Title: Zea mays P93805 (Phosphoglucomutase, cytoplasmic 2)

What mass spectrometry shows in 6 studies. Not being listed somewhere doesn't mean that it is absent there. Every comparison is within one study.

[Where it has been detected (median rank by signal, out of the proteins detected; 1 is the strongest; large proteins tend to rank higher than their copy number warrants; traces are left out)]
• root (Zea mays with Herbaspirillum seropedicae)	#120 of 1000 (1 study)
• root	#230 of 1000 (3 studies, 170 to 350)
• embryo	#290 of 1700 (1 study)
• callus	#320 of 1400 (1 study)
• leaf	#390 of 1400 (2 studies, 350 to 420)

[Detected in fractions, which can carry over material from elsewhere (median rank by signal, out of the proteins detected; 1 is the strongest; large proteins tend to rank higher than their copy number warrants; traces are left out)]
• root apoplast, apoplastic fluid	#41 of 1200 (1 study)

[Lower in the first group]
• callus induced in culture from mature zygotic embryos of maize Tuxpeño VS-535 vs mature zygotic embryos of maize Tuxpeño VS-535 | callus induced from mature embryo (one month) vs mature embryo | 1.7x (n=3)